== RAB24 (Uncharacterized protein), Gallus gallus ==

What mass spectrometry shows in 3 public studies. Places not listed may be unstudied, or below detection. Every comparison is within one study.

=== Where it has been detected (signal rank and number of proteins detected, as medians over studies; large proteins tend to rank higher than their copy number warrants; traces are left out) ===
  chondrogenic micromass culture: rank 2700 of 5900 (1 study)
  DT40 cells: rank 3100 of 6100 (1 study)
  brain: rank 3600 of 6300 (1 study)